Deoxyuridine 5'-triphosphate nucleotidohydrolase (DUT1) in Saccharomyces cerevisiae

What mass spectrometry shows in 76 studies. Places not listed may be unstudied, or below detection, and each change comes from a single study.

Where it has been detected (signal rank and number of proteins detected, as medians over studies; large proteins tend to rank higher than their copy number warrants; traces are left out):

cultured cells — #920 of 3300 (70 studies, middle half 750 to 1200)
colonies — #1500 of 2500 (1 study)

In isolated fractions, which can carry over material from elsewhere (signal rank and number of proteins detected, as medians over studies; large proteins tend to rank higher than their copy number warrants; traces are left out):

cultured cells, soluble fraction — #430 of 2700 (1 study)
cultured cells, cytosol — #470 of 2600 (1 study)

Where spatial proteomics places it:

cytosol — yeast cells

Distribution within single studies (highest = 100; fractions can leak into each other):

fractions of cultured cells: whole 100, crude membranes 12, carbonate-washed membranes 6, ER membranes, Rtn1 immunoisolation 3
fractions of cultured cells: 50 kDa filter retentate 100, 100 kDa filter retentate 39, 30 kDa filter retentate 34
fractions of cultured cells: cytosol 100, 3,000 g pellet 24, 12,000 g pellet 23, 6,000 g pellet 19, down to 78,000 g pellet 3

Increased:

chromatin fraction of alpha-factor G1-arrested Saccharomyces cerevisiae cells; Zeocin vs untreated, in wild-type cells: 1.5-fold (n=3)
Saccharomyces cerevisiae cells; Hsf1 depletion with Msn2/Msn4 deletion vs wild type, at 37 °C for 60 min: 4.8-fold (n=3)
Saccharomyces cerevisiae anchor-away strain cells; Hsf1 depletion with Msn2/Msn4 deletion vs control strain, at 42 °C for 30 min: 1.7-fold (n=3)
Saccharomyces cerevisiae BY4741 yeast cells; spe1 deletion vs wild type, both under 6 h nitrogen starvation: 1.6-fold (n=4)
clarified lysate of Saccharomyces cerevisiae BY4742 cells from log-phase culture; desiccated and rehydrated soluble fraction vs total lysate: 3.1-fold (n=3)
haploid Saccharomyces cerevisiae cells grown in SCD medium; prior heat shock vs no heat shock, 1 h glucose starvation: 1.7-fold (n=4)

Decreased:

wild-type Saccharomyces cerevisiae cells grown in SCD medium; tunicamycin (4 h) vs untreated: 1.7-fold (n=4)
Saccharomyces cerevisiae cells; 37 °C for 60 min vs 25 °C, wild type: 5.1-fold (n=3)
Saccharomyces cerevisiae anchor-away strain cells; 42 °C for 30 min vs 25 °C, control strain: 1.8-fold (n=3)
sucrose gradient fractions of formaldehyde-crosslinked cytoplasmic extracts from Saccharomyces cerevisiae BY4741 cells; 0.45 mM H2O2 (15 min) vs untreated, monosome fraction: 4-fold (n=4)

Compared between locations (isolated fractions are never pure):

Saccharomyces cerevisiae cells expressing Elo3 bait grown in SCD complete medium; Elo3-isolated ER membranes vs whole cell lysate: 6.6-fold lower (n=3)
Saccharomyces cerevisiae cells expressing Rtn1 bait grown in SCD complete medium; Rtn1-isolated ER membranes vs whole cell lysate: 5.3-fold lower (n=3)

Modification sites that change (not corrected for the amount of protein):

T89 phosphorylation (P33317): Saccharomyces cerevisiae cells grown in SD medium; 8 days of starvation vs exponential growth, both untreated: 4.6-fold higher (n=3)